## Protein content of small extracellular vesicles from the striatum of untrained wild-type mice (rows 1–397 of 794)

Small extracellular vesicles were isolated from the striatum of 2-month-old wild-type mice that had not been trained on the rotarod. The tissue was digested with papain, homogenised and cleared by stepwise centrifugation and filtration, then the vesicles were pelleted by ultracentrifugation and purified by size-exclusion chromatography. These animals are the healthy, untrained controls for the R6/1 transgenic mouse, a model of Huntington's disease that carries an expanded CAG repeat in a fragment of the human huntingtin gene.

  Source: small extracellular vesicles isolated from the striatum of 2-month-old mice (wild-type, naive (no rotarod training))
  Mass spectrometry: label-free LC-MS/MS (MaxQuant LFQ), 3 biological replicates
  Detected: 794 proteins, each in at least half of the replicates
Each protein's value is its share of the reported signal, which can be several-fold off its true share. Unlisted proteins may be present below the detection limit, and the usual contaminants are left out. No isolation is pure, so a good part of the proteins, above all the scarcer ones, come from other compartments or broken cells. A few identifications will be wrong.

Gene	Protein id	Protein	Amount (%)
Atp1a3	Q6PIC6	Sodium/potassium-transporting ATPase subunit alpha-3	6.8
Gnao1	P18872	Guanine nucleotide-binding protein G(o) subunit alpha	3.3
Atp1b1	P14094	Sodium/potassium-transporting ATPase subunit beta-1	2.8
Atp6v0a1	Q9Z1G4	V-type proton ATPase 116 kDa subunit a 1	2.7
Gpm6a	P35802	Neuronal membrane glycoprotein M6-a	2.7
Tuba1b	P05213	Tubulin alpha-1B chain	2.6
Thy1	P01831	Thy-1 membrane glycoprotein	2.4
Tuba4a	P68368	Tubulin alpha-4A chain	2
Uba52/Rps27a/Ubb/…	P62984	Ubiquitin-ribosomal protein eL40 fusion protein	2
Rab6b	P61294	Ras-related protein Rab-6B	1.7
Actg1	P63260	Actin, cytoplasmic 2	1.4
Atp1a1	Q8VDN2	Sodium/potassium-transporting ATPase subunit alpha-1	1.4
Tubb4b	P68372	Tubulin beta-4B chain	1.3
Plp1	P60202	Myelin proteolipid protein	1.3
Ywhaz	P63101	14-3-3 protein zeta/delta	1.3
Pkm	P52480	Pyruvate kinase PKM	1.2
Camk2a	P11798	Calcium/calmodulin-dependent protein kinase type II subunit alpha	1.2
Ywhae	P62259	14-3-3 protein epsilon	1
Stxbp1	O08599	Syntaxin-binding protein 1	1
Dpysl2	O08553	Dihydropyrimidinase-related protein 2	0.98
Aldoa	P05064	Fructose-bisphosphate aldolase A	0.94
Gapdh	P16858	Glyceraldehyde-3-phosphate dehydrogenase	0.84
Atp6v0d1	P51863	V-type proton ATPase subunit d 1	0.81
Eno1	P17182	Alpha-enolase	0.78
Hspa8	P63017	Heat shock cognate 71 kDa protein	0.77
Atp5f1b	P56480	ATP synthase F(1) complex catalytic subunit beta, mitochondrial	0.75
Nptn	P97300	Neuroplastin	0.75
Tuba1a/Tuba3a	P68369	Tubulin alpha-1A chain	0.72
Eno2	P17183	Gamma-enolase	0.63
Sod1	P08228	Superoxide dismutase [Cu-Zn]	0.61
Stx1b	P61264	Syntaxin-1B	0.59
Tpi1	P17751	Triosephosphate isomerase	0.54
Atp5f1a	Q03265	ATP synthase F(1) complex subunit alpha, mitochondrial	0.53
Hsp90aa1	P07901	Heat shock protein HSP 90-alpha	0.51
Slc17a7	Q3TXX4	Vesicular glutamate transporter 1	0.47
Stx1a	O35526	Syntaxin-1A	0.45
Cfl1	P18760	Cofilin-1	0.44
Vdac1	Q60932	Non-selective voltage-gated ion channel VDAC1	0.43
Syp	Q62277	Synaptophysin	0.43
Ckb	Q04447	Creatine kinase B-type	0.43
Syt1	P46096	Synaptotagmin-1	0.42
Gnb1	P62874	Guanine nucleotide-binding protein G(I)/G(S)/G(T) subunit beta-1	0.41
Gnai1	B2RSH2	Guanine nucleotide-binding protein G(i) subunit alpha-1	0.41
Ppia	P17742	Peptidyl-prolyl cis-trans isomerase A	0.4
Gstp1	P19157	Glutathione S-transferase P 1	0.4
Gnb2	P62880	Guanine nucleotide-binding protein G(I)/G(S)/G(T) subunit beta-2	0.39
Hpca	P84075	Neuron-specific calcium-binding protein hippocalcin	0.37
Cltc	Q68FD5	Clathrin heavy chain 1	0.35
Septin5	Q9Z2Q6	Septin-5	0.35
Mdh1	P14152	Malate dehydrogenase, cytoplasmic	0.34
Syn2	Q64332	Synapsin-2	0.34
Nsf	P46460	Vesicle-fusing ATPase	0.34
Atp6v1a	P50516	V-type proton ATPase catalytic subunit A	0.33
Tubb2a	Q7TMM9	Tubulin beta-2A chain	0.33
Fth1	P09528	Ferritin heavy chain	0.33
Hsp90ab1	P11499	Heat shock protein HSP 90-beta	0.33
Slc25a4	P48962	ADP/ATP translocase 1	0.32
Atp6v1b2	P62814	V-type proton ATPase subunit B, brain isoform	0.3
Syn1	O88935	Synapsin-1	0.3
Atp1a2	Q6PIE5	Sodium/potassium-transporting ATPase subunit alpha-2	0.3
Slc3a2	P10852	Amino acid transporter heavy chain SLC3A2	0.29
Pebp1	P70296	Phosphatidylethanolamine-binding protein 1	0.29
Gpm6b	P35803	Neuronal membrane glycoprotein M6-b	0.29
Camk2b	P28652	Calcium/calmodulin-dependent protein kinase type II subunit beta	0.29
Ppp3ca	P63328	Protein phosphatase 3 catalytic subunit alpha	0.28
Gdi1	P50396	Rab GDP dissociation inhibitor alpha	0.28
Atp2b2	S4R1C4	Calcium-transporting ATPase	0.28
Ldhb	P16125	L-lactate dehydrogenase B chain	0.27
Pgk1	P09411	Phosphoglycerate kinase 1	0.26
Mdh2	P08249	Malate dehydrogenase, mitochondrial	0.26
Dnm1	P39053	Dynamin-1	0.25
Pgam1	Q9DBJ1	Phosphoglycerate mutase 1	0.25
Slc25a5	P51881	ADP/ATP translocase 2	0.24
Got1	P05201	Aspartate aminotransferase, cytoplasmic	0.24
Atp1b2	P14231	Sodium/potassium-transporting ATPase subunit beta-2	0.24
Prkaca	P05132	cAMP-dependent protein kinase catalytic subunit alpha	0.24
Opcml	Q6DFY2	Opioid-binding protein/cell adhesion molecule-like	0.24
Rac1/Rac3/Rac2	P63001	Ras-related C3 botulinum toxin substrate 1	0.23
Ap2b1	Q9DBG3	AP-2 complex subunit beta	0.23
Gnai2	P08752	Guanine nucleotide-binding protein G(i) subunit alpha-2	0.23
Septin7	O55131	Septin-7	0.23
Prdx5	P99029	Peroxiredoxin-5, mitochondrial	0.23
Hbb-bs	A8DUK4	Beta-globin	0.22
Snap25	P60879	Synaptosomal-associated protein 25	0.22
Rab1a	P62821	Ras-related protein Rab-1A	0.22
Napb	P28663	Beta-soluble NSF attachment protein	0.22
Gnaq	P21279	Guanine nucleotide-binding protein G(q) subunit alpha	0.22
Arf3/Arf1/Arf2	P61205	ADP-ribosylation factor 3	0.22
Calm3/Calm2/Calm1	P0DP28	Calmodulin-3	0.21
Cnp	P16330	2',3'-cyclic-nucleotide 3'-phosphodiesterase	0.2
Sptbn1	Q62261	Spectrin beta chain, non-erythrocytic 1	0.2
Cd47	Q61735	Leukocyte surface antigen CD47	0.2
Uqcrc1	Q9CZ13	Cytochrome b-c1 complex subunit 1, mitochondrial	0.19
Uchl1	Q9R0P9	Ubiquitin carboxyl-terminal hydrolase isozyme L1	0.19
Rhob	P62746	Rho-related GTP-binding protein RhoB	0.19
Fabp3	P11404	Fatty acid-binding protein, heart	0.19
Ckmt1	P30275	Creatine kinase U-type, mitochondrial	0.19
Ywhag	P61982	14-3-3 protein gamma	0.19
Tubb4a	Q9D6F9	Tubulin beta-4A chain	0.18
Prdx1	P35700	Peroxiredoxin-1	0.18
Tubb5	P99024	Tubulin beta-5 chain	0.18
Sptan1	P16546	Spectrin alpha chain, non-erythrocytic 1	0.18
Slc4a4	O88343	Electrogenic sodium bicarbonate cotransporter 1	0.18
Vdac2	Q60930	Non-selective voltage-gated ion channel VDAC2	0.18
Prdx2	Q61171	Peroxiredoxin-2	0.18
Snca	O55042	Alpha-synuclein	0.17
Wdr1	O88342	WD repeat-containing protein 1	0.17
Ldha	P06151	L-lactate dehydrogenase A chain	0.17
Anxa6	F8WIT2	Annexin	0.17
Stmn1	P54227	Stathmin	0.17
Dpp6	Q9Z218	A-type potassium channel modulatory protein DPP6	0.17
Pde10a	Q8CA95	cAMP and cAMP-inhibited cGMP 3',5'-cyclic phosphodiesterase 10A	0.17
Prkcb	P68404	Protein kinase C beta type	0.17
Vcp	Q01853	Transitional endoplasmic reticulum ATPase	0.17
Cbr3	Q8K354	Carbonyl reductase [NADPH] 3	0.16
Septin3	Q9Z1S5	Neuronal-specific septin-3	0.16
Atp6v1c1	Q9Z1G3	V-type proton ATPase subunit C 1	0.16
Nme1	P15532	Nucleoside diphosphate kinase A	0.16
Ndufs3	Q9DCT2	NADH dehydrogenase [ubiquinone] iron-sulfur protein 3, mitochondrial	0.16
Mtco2	P00405	Cytochrome c oxidase subunit 2	0.15
Slc1a2	P43006	Excitatory amino acid transporter 2	0.15
Snap91	Q61548	Clathrin coat assembly protein AP180	0.15
Prkar2b	P31324	cAMP-dependent protein kinase type II-beta regulatory subunit	0.15
Slc25a3	Q8VEM8	Solute carrier family 25 member 3	0.15
Vsnl1	P62761	Visinin-like protein 1	0.15
Gpi	P06745	Glucose-6-phosphate isomerase	0.15
Vdac3	Q60931	Non-selective voltage-gated ion channel VDAC3	0.15
Gda	Q9R111	Guanine deaminase	0.15
Cpne5	Q8JZW4	Copine-5	0.14
Ap2a2	P17427	AP-2 complex subunit alpha-2	0.14
Cadm3	Q99N28	Cell adhesion molecule 3	0.14
Aldoc	P05063	Fructose-bisphosphate aldolase C	0.14
Kcna2	P63141	Potassium voltage-gated channel subfamily A member 2	0.14
Septin6	Q9R1T4	Septin-6	0.14
Napa	Q9DB05	Alpha-soluble NSF attachment protein	0.14
Capzb	P47757	F-actin-capping protein subunit beta	0.14
Sv2b	Q8BG39	Synaptic vesicle glycoprotein 2B	0.13
Napg	Q9CWZ7	Gamma-soluble NSF attachment protein	0.13
Gdi2	Q61598	Rab GDP dissociation inhibitor beta	0.13
Got2	P05202	Aspartate aminotransferase, mitochondrial	0.13
Cs	Q9CZU6	Citrate synthase, mitochondrial	0.13
Camkv	Q3UHL1	CaM kinase-like vesicle-associated protein	0.13
Atp2b1	G5E829	Plasma membrane calcium-transporting ATPase 1	0.13
Pacsin1	Q61644	Protein kinase C and casein kinase substrate in neurons protein 1	0.13
Prkcg	P63318	Protein kinase C gamma type	0.13
Rtn1	Q7M6W1	Reticulon	0.13
Uqcrc2	Q9DB77	Cytochrome b-c1 complex subunit 2, mitochondrial	0.13
Rab2a	P53994	Ras-related protein Rab-2A	0.13
Atp6v1h	Q8BVE3	V-type proton ATPase subunit H	0.13
Mog	Q61885	Myelin-oligodendrocyte glycoprotein	0.13
Alb	P07724	Albumin	0.13
Atp5pd	Q9DCX2	ATP synthase peripheral stalk subunit d, mitochondrial	0.13
Slc12a5	Q91V14	Solute carrier family 12 member 5	0.12
Rab3a	P63011	Ras-related protein Rab-3A	0.12
Rhoa/Rhoc	Q9QUI0	Transforming protein RhoA	0.12
Hspa5	P20029	Endoplasmic reticulum chaperone BiP	0.12
Rap2a	Q80ZJ1	Ras-related protein Rap-2a	0.12
Hk1	P17710	Hexokinase-1	0.11
Pdia3	P27773	Protein disulfide-isomerase A3	0.11
Gnaz	O70443	Guanine nucleotide-binding protein G(z) subunit alpha	0.11
Tubb3	Q9ERD7	Tubulin beta-3 chain	0.11
Aco2	Q99KI0	Aconitate hydratase, mitochondrial	0.11
Slc6a11	P31650	Sodium- and chloride-dependent GABA transporter 3	0.11
Ncam1	E9QB01	Neural cell adhesion molecule 1	0.11
Calr	P14211	Calreticulin	0.11
Psmc2	P46471	26S proteasome regulatory subunit 7	0.11
Eef1a2	P62631	Elongation factor 1-alpha 2	0.11
Slc6a3	Q61327	Sodium-dependent dopamine transporter	0.11
Sh3gl2	Q62420	Endophilin-A1	0.11
Ahcyl1	Q80SW1	S-adenosylhomocysteine hydrolase-like protein 1	0.1
Phf24	Q80TL4	PHD finger protein 24	0.1
Rab11b/Rab11a	P46638	Ras-related protein Rab-11B	0.1
Prdx6	O08709	Peroxiredoxin-6	0.1
Mtatp8	P03930	ATP synthase F(0) complex subunit 8	0.1
Ywhah	P68510	14-3-3 protein eta	0.1
Dync1h1	Q9JHU4	Cytoplasmic dynein 1 heavy chain 1	0.097
Crmp1	P97427	Dihydropyrimidinase-related protein 1	0.096
Dstn	Q9R0P5	Destrin	0.096
Anxa7	Q07076	Annexin A7	0.095
Ap2a1	P17426	AP-2 complex subunit alpha-1	0.094
Atp6v1f	Q9D1K2	V-type proton ATPase subunit F	0.094
Ppp3r1	Q63810	Calcineurin subunit B type 1	0.094
Map1b	P14873	Microtubule-associated protein 1B	0.093
Dpp10	Q6NXK7	Inactive dipeptidyl peptidase 10	0.092
Gstm1	P10649	Glutathione S-transferase Mu 1	0.092
Glo1	Q9CPU0	Lactoylglutathione lyase	0.092
Slc32a1	O35633	Vesicular inhibitory amino acid transporter	0.092
Hsp90b1	P08113	Endoplasmin	0.09
Mif	P34884	Macrophage migration inhibitory factor	0.089
Glul	P15105	Glutamine synthetase	0.089
Gna11	P21278	Guanine nucleotide-binding protein subunit alpha-11	0.089
Myadm	O35682	Myeloid-associated differentiation marker	0.089
Idh3a	Q9D6R2	Isocitrate dehydrogenase [NAD] subunit alpha, mitochondrial	0.088
Cyfip2	Q5SQX6	Cytoplasmic FMR1-interacting protein 2	0.087
Atp8a1	P70704	Phospholipid-transporting ATPase IA	0.086
Arpc4	P59999	Actin-related protein 2/3 complex subunit 4	0.085
Ap2s1	P62743	AP-2 complex subunit sigma	0.085
Txn	P10639	Thioredoxin	0.085
Ppp1r7	Q3UM45	Protein phosphatase 1 regulatory subunit 7	0.085
Stip1	Q60864	Stress-induced-phosphoprotein 1	0.084
Arpc2	Q9CVB6	Actin-related protein 2/3 complex subunit 2	0.084
Ppp2r1a	Q76MZ3	Serine/threonine-protein phosphatase 2A 65 kDa regulatory subunit A alpha isoform	0.084
Sv2a	Q9JIS5	Synaptic vesicle glycoprotein 2A	0.083
Plcb1	Q9Z1B3	1-phosphatidylinositol 4,5-bisphosphate phosphodiesterase beta-1	0.083
Fscn1	Q61553	Fascin	0.082
Glud1	P26443	Glutamate dehydrogenase 1, mitochondrial	0.081
Dynll2	Q9D0M5	Dynein light chain 2, cytoplasmic	0.08
Prep	Q9QUR6	Prolyl endopeptidase	0.08
Pfn1	P62962	Profilin-1	0.079
Uba1	Q02053	Ubiquitin-like modifier-activating enzyme 1	0.078
Cox4i1	P19783	Cytochrome c oxidase subunit 4 isoform 1, mitochondrial	0.078
Impa1	O55023	Inositol monophosphatase 1	0.078
Prkar2a	P12367	cAMP-dependent protein kinase type II-alpha regulatory subunit	0.077
Slc2a3	P32037	Solute carrier family 2, facilitated glucose transporter member 3	0.076
Actr3	Q99JY9	Actin-related protein 3	0.076
Ap2m1	P84091	AP-2 complex subunit mu	0.076
Nckap1	P28660	Nck-associated protein 1	0.076
Pde2a	Q922S4	cGMP-dependent 3',5'-cyclic phosphodiesterase	0.074
Prdx4	O08807	Peroxiredoxin-4	0.074
Vamp2/Vamp3	P63044	Vesicle-associated membrane protein 2	0.074
Cacna2d1	O08532	Voltage-dependent calcium channel subunit alpha-2/delta-1	0.074
Slc1a3	P56564	Excitatory amino acid transporter 1	0.073
Myh10	Q61879	Myosin-10	0.073
Pygb	Q8CI94	Glycogen phosphorylase, brain form	0.072
Hbb-b2	P02089	Hemoglobin subunit beta-2	0.072
Akap5	D3YVF0	A-kinase anchor protein 5	0.071
Cox5a	P12787	Cytochrome c oxidase subunit 5A, mitochondrial	0.07
Psma6	Q9QUM9	Proteasome subunit alpha type-6	0.07
Capza2	P47754	F-actin-capping protein subunit alpha-2	0.07
Tkt	P40142	Transketolase	0.07
Npepps	Q11011	Puromycin-sensitive aminopeptidase	0.07
Pfkm	P47857	ATP-dependent 6-phosphofructokinase, muscle type	0.07
Rtn3	Q9ES97	Reticulon-3	0.069
Ppp2ca	P63330	Serine/threonine-protein phosphatase 2A catalytic subunit alpha isoform	0.069
Septin11	Q8C1B7	Septin-11	0.069
Atp6ap1	Q9R1Q9	V-type proton ATPase subunit S1	0.069
Scn1b	P97952	Sodium channel regulatory subunit beta-1	0.069
Cmpk1	Q9DBP5	UMP-CMP kinase	0.068
Dlg4	Q62108	Disks large homolog 4	0.067
Atp5pb	Q9CQQ7	ATP synthase peripheral stalk subunit b, mitochondrial	0.067
Actn1	Q7TPR4	Alpha-actinin-1	0.067
Epb41l3	Q9WV92	Band 4.1-like protein 3	0.067
Tspan7	Q62283	Tetraspanin-7	0.067
Ap1b1	O35643	AP-1 complex subunit beta-1	0.067
Basp1	Q91XV3	Brain acid soluble protein 1	0.066
Fxyd6	Q9D164	FXYD domain-containing ion transport regulator 6	0.065
Rab5c	P35278	Ras-related protein Rab-5C	0.065
Cntn1	P12960	Contactin-1	0.064
Gabrb3	P63080	Gamma-aminobutyric acid receptor subunit beta-3	0.063
Dnajc5	P60904	DnaJ homolog subfamily C member 5	0.063
Pde1b	Q01065	Dual specificity calcium/calmodulin-dependent 3',5'-cyclic nucleotide phosphodiesterase 1B	0.063
Pfn2	Q9JJV2	Profilin-2	0.063
Mapk1	P63085	Mitogen-activated protein kinase 1	0.063
Hspa4	Q61316	Heat shock 70 kDa protein 4	0.062
Cadps	Q80TJ1	Calcium-dependent secretion activator 1	0.062
Rap1gds1	E9Q912	Rap1 GTPase-GDP dissociation stimulator 1	0.062
Slc25a12	Q8BH59	Electrogenic aspartate/glutamate antiporter SLC25A12, mitochondrial	0.062
P4hb	P09103	Protein disulfide-isomerase	0.061
Scn2a/Scn3a/Scn1a/…	B1AWN6	Sodium channel protein type 2 subunit alpha	0.061
Gnal	Q8CGK7	Guanine nucleotide-binding protein G(olf) subunit alpha	0.061
Gnas	P63094	Guanine nucleotide-binding protein G(s) subunit alpha isoforms short	0.06
Atp6v1d	P57746	V-type proton ATPase subunit D	0.06
Anxa5	P48036	Annexin A5	0.06
Cox6b1	P56391	Cytochrome c oxidase subunit 6B1	0.059
Arpc1a	Q9R0Q6	Actin-related protein 2/3 complex subunit 1A	0.059
Gria2	G5E8H1	Glutamate receptor	0.059
Cyc1	Q9D0M3	Cytochrome c1, heme protein, mitochondrial	0.059
Tpm3	D3Z6I8	Tropomyosin alpha-3 chain	0.057
Plxna4	Q80UG2	Plexin-A4	0.057
Cct8	P42932	T-complex protein 1 subunit theta	0.057
Rap1b	Q99JI6	Ras-related protein Rap-1b	0.057
Sfxn3	Q91V61	Sideroflexin-3	0.056
Synj1	Q8CHC4	Synaptojanin-1	0.055
Ndufs1	Q91VD9	NADH-ubiquinone oxidoreductase 75 kDa subunit, mitochondrial	0.054
Phb1	P67778	Prohibitin 1	0.054
Dld	O08749	Dihydrolipoyl dehydrogenase, mitochondrial	0.054
Eef2	P58252	Elongation factor 2	0.053
Ube2n	P61089	Ubiquitin-conjugating enzyme E2 N	0.053
Grin1	P35438	Glutamate receptor ionotropic, NMDA 1	0.053
Usp5	P56399	Ubiquitin carboxyl-terminal hydrolase 5	0.053
Fkbp1a	P26883	Peptidyl-prolyl cis-trans isomerase FKBP1A	0.053
Hspd1	P63038	60 kDa heat shock protein, mitochondrial	0.052
Atp5f1c	Q91VR2	ATP synthase F(1) complex subunit gamma, mitochondrial	0.052
Ndufs2	Q91WD5	NADH dehydrogenase [ubiquinone] iron-sulfur protein 2, mitochondrial	0.052
Canx	P35564	Calnexin	0.051
Gpd2	Q64521	Glycerol-3-phosphate dehydrogenase, mitochondrial	0.05
Flot2	Q60634	Flotillin-2	0.05
Ndufv2	Q9D6J6	NADH dehydrogenase [ubiquinone] flavoprotein 2, mitochondrial	0.05
Slc4a10	Q5DTL9	Sodium-driven chloride bicarbonate exchanger	0.05
Kctd12	Q6WVG3	BTB/POZ domain-containing protein KCTD12	0.05
Grm3	Q9QYS2	Metabotropic glutamate receptor 3	0.049
Rab14	Q91V41	Ras-related protein Rab-14	0.047
Plpp3	Q99JY8	Phospholipid phosphatase 3	0.047
Lancl1	O89112	Glutathione S-transferase LANCL1	0.047
Septin8	Q8CHH9	Septin-8	0.047
Slc6a1	P31648	Sodium- and chloride-dependent GABA transporter 1	0.047
Scn2b	Q56A07	Sodium channel regulatory subunit beta-2	0.047
Pdxk	Q8K183	Pyridoxal kinase	0.045
Psma4	Q9R1P0	Proteasome subunit alpha type-4	0.045
Ndufa10	Q99LC3	NADH dehydrogenase [ubiquinone] 1 alpha subcomplex subunit 10, mitochondrial	0.045
Ndufs8	Q8K3J1	NADH dehydrogenase [ubiquinone] iron-sulfur protein 8, mitochondrial	0.045
Pitpna	P53810	Phosphatidylinositol transfer protein alpha isoform	0.045
Slc8a2	Q8K596	Sodium/calcium exchanger 2	0.045
Psma3	O70435	Proteasome subunit alpha type-3	0.045
Sdha	Q8K2B3	Succinate dehydrogenase [ubiquinone] flavoprotein subunit, mitochondrial	0.045
Pdxp	P60487	Chronophin	0.044
Ndufa4	Q62425	Cytochrome c oxidase subunit NDUFA4	0.044
St13	Q99L47	Hsc70-interacting protein	0.044
Calb1	P12658	Calbindin	0.043
Lgi1	Q9JIA1	Leucine-rich glioma-inactivated protein 1	0.043
Ppp3cb	P48453	Serine/threonine-protein phosphatase 2B catalytic subunit beta isoform	0.043
Cycs	P62897	Cytochrome c, somatic	0.042
Rab7a	P51150	Ras-related protein Rab-7a	0.042
Ncald	Q91X97	Neurocalcin-delta	0.042
Rab5a	Q9CQD1	Ras-related protein Rab-5A	0.042
Adcy5	P84309	Adenylate cyclase type 5	0.042
Psma7/Psma8	Q9Z2U0	Proteasome subunit alpha type-7	0.042
Ndufv1	Q91YT0	NADH dehydrogenase [ubiquinone] flavoprotein 1, mitochondrial	0.041
Ddah1	Q9CWS0	N(G),N(G)-dimethylarginine dimethylaminohydrolase 1	0.041
Palm	Q9Z0P4	Paralemmin-1	0.041
Ppa1	Q9D819	Inorganic pyrophosphatase	0.041
Cd200	O54901	OX-2 membrane glycoprotein	0.041
Acot7	Q91V12	Cytosolic acyl coenzyme A thioester hydrolase	0.04
Nherf1	P70441	Na(+)/H(+) exchange regulatory cofactor NHE-RF1	0.04
Cox5b	P19536	Cytochrome c oxidase subunit 5B, mitochondrial	0.04
Smpd3	Q9JJY3	Sphingomyelin phosphodiesterase 3	0.04
Rab3c	P62823	Ras-related protein Rab-3C	0.04
Eif4a1	P60843	Eukaryotic initiation factor 4A-I	0.038
Actr2	P61161	Actin-related protein 2	0.038
Ywhab	Q9CQV8	14-3-3 protein beta/alpha	0.038
Cap1	P40124	Adenylyl cyclase-associated protein 1	0.038
Cltb	Q6IRU5	Clathrin light chain B	0.038
Nipsnap2	O55126	Protein NipSnap homolog 2	0.037
Ahcy	P50247	Adenosylhomocysteinase	0.037
Dlst	Q9D2G2	Dihydrolipoyllysine-residue succinyltransferase component of 2-oxoglutarate dehydrogenase complex, mitochondrial	0.037
Pdhb	Q9D051	Pyruvate dehydrogenase E1 component subunit beta, mitochondrial	0.036
Akr1b1	P45376	Aldo-keto reductase family 1 member B1	0.036
Ttyh1	Q9D3A9	Protein tweety homolog 1	0.035
Gabbr1	Q9WV18	Gamma-aminobutyric acid type B receptor subunit 1	0.035
Ak1	Q9R0Y5	Adenylate kinase isoenzyme 1	0.035
Syngap1	F6SEU4	Ras/Rap GTPase-activating protein SynGAP	0.034
Cand1	Q6ZQ38	Cullin-associated NEDD8-dissociated protein 1	0.034
Hras	Q61411	GTPase HRas	0.034
Gnb5	P62881	Guanine nucleotide-binding protein subunit beta-5	0.034
Atp6v1e1	P50518	V-type proton ATPase subunit E 1	0.034
Sdhb	Q9CQA3	Succinate dehydrogenase [ubiquinone] iron-sulfur subunit, mitochondrial	0.033
Erlin2	Q8BFZ9	Erlin-2	0.033
Cpne6	Q9Z140	Copine-6	0.033
Pdcd6	P12815	Programmed cell death protein 6	0.033
Slc25a22	Q9D6M3	Mitochondrial glutamate carrier 1	0.033
Ftl1	P29391	Ferritin light chain 1	0.033
Cacna2d3	Q9Z1L5	Voltage-dependent calcium channel subunit alpha-2/delta-3	0.033
Nt5e	Q61503	5'-nucleotidase	0.033
Dlat	Q8BMF4	Dihydrolipoyllysine-residue acetyltransferase component of pyruvate dehydrogenase complex, mitochondrial	0.032
Ppp1cc	P63087	Serine/threonine-protein phosphatase PP1-gamma catalytic subunit	0.032
Pi4ka	E9Q3L2	Phosphatidylinositol 4-kinase alpha	0.032
Slc1a4	O35874	Neutral amino acid transporter A	0.032
Cotl1	Q9CQI6	Coactosin-like protein	0.032
Gnai3	Q9DC51	Guanine nucleotide-binding protein G(i) subunit alpha-3	0.032
Ppp1cb	P62141	Serine/threonine-protein phosphatase PP1-beta catalytic subunit	0.031
Ogdhl	B2RXT3	Oxoglutarate dehydrogenase (succinyl-transferring)	0.031
Epb41l1	A2AUK7	Band 4.1-like protein 1	0.031
Src	P05480	Proto-oncogene tyrosine-protein kinase Src	0.031
Homer1	Q9Z2Y3	Homer protein homolog 1	0.031
Atp2b4	Q6Q477	Plasma membrane calcium-transporting ATPase 4	0.031
Ddt	O35215	D-dopachrome decarboxylase	0.03
Mtpn	P62774	Myotrophin	0.03
Ywhaq	P68254	14-3-3 protein theta	0.03
Map2k1	P31938	Dual specificity mitogen-activated protein kinase kinase 1	0.03
Paics	Q9DCL9	Bifunctional phosphoribosylaminoimidazole carboxylase/phosphoribosylaminoimidazole succinocarboxamide synthetase	0.029
Uqcr10	Q8R1I1	Cytochrome b-c1 complex subunit 9	0.029
Grb2	Q60631	Growth factor receptor-bound protein 2	0.029
Slc25a11	Q9CR62	Mitochondrial 2-oxoglutarate/malate carrier protein	0.029
Rab39a	Q8BHD0	Ras-related protein Rab-39A	0.029
Uqcrb	Q9D855	Cytochrome b-c1 complex subunit 7	0.029
Negr1	Q80Z24	Neuronal growth regulator 1	0.028
Slc6a17	Q8BJI1	Sodium-dependent neutral amino acid transporter SLC6A17	0.028
Hspe1	Q64433	10 kDa heat shock protein, mitochondrial	0.028
Epha4	Q03137	Ephrin type-A receptor 4	0.028
Dpysl3	Q62188	Dihydropyrimidinase-related protein 3	0.028
Cct3	P80318	T-complex protein 1 subunit gamma	0.028
Ctsd	P18242	Cathepsin D	0.028
Gria3	F2Z488	Glutamate receptor	0.027
Rgs7	O54829	Regulator of G-protein signaling 7	0.027
Crym	O54983	Ketimine reductase mu-crystallin	0.027
Immt	Q8CAQ8	MICOS complex subunit Mic60	0.027
Ugp2	Q91ZJ5	UTP--glucose-1-phosphate uridylyltransferase	0.027
Coro1a	O89053	Coronin-1A	0.027
Ppp2r2a	Q6P1F6	Serine/threonine-protein phosphatase 2A 55 kDa regulatory subunit B alpha isoform	0.027
Ank2	Q8C8R3	Ankyrin-2	0.027
Tmed9	Q99KF1	Transmembrane emp24 domain-containing protein 9	0.027
Cct2	P80314	T-complex protein 1 subunit beta	0.027
Gstm5	P48774	Glutathione S-transferase Mu 5	0.027
Myo5a	Q99104	Unconventional myosin-Va	0.027
Ppp2r5d	Q91V89	Serine/threonine-protein phosphatase 2A 56 kDa regulatory subunit	0.026
Psma5	Q9Z2U1	Proteasome subunit alpha type-5	0.026
Tppp	Q7TQD2	Tubulin polymerization-promoting protein	0.026

Most of the top proteins are neuronal membrane and synaptic proteins, such as the neuron-specific Na+/K+-ATPase alpha-3 subunit, Go alpha, Thy-1, synaptophysin, synaptotagmin-1, syntaxins and VGLUT1. This fits vesicles released from nerve terminals, and myelin proteolipid protein points to an oligodendrocyte contribution. Mitochondrial ATP synthase subunits suggest that some material released when the tissue was digested was co-isolated with the vesicles. The values are each protein's share of the total protein intensity, not absolute amounts.